== abcc2, Canalicular multispecific organic anion transporter 1, Danio rerio ==

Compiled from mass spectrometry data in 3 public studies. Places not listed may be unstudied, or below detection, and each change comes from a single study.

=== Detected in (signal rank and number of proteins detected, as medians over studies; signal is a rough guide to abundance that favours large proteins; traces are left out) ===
* gastrointestinal tract | rank 270 of 1700 (1 study)
* liver | rank 1500 of 5200 (1 study)
* larva | rank 2800 of 6000 (1 study)